**ATP6V1G1 – V-type proton ATPase subunit G 1, Bos taurus**

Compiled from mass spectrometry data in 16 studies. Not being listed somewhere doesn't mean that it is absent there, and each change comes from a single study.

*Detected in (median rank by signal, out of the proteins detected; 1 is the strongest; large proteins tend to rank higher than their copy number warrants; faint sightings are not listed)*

• myoblasts | #300 of 4800 (1 study)
• soft palate epithelial cells (Bos taurus with Foot-and-mouth disease virus) | #480 of 2400 (1 study)
• sperm | #530 of 1700 (3 studies, 420 to 1200)
• testis | #1000 of 4400 (1 study)
• submandibular gland | #870 of 3100 (1 study)
• rumen wall | #380 of 560 (1 study)
• granulosa cells | #1100 of 4100 (1 study)
• anterior pituitary | #1300 of 3800 (1 study)
• blastocyst | #930 of 2000 (1 study)
• embryo | #970 of 1700 (1 study)
• 8-12 cell embryo | #1100 of 1600 (1 study)
• 4-6 cell embryo | #1100 of 1600 (1 study)
• endometrial epithelial cells | #1100 of 1700 (1 study)
• rumen epithelium | #1700 of 3000 (1 study)
• kidney | #2400 of 5200 (1 study)

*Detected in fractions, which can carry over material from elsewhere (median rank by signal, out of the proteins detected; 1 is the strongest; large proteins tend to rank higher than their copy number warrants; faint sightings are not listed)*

• rod outer segments, membranes | #160 of 2900 (1 study)
• seminal plasma, extracellular vesicles | #360 of 1800 (1 study)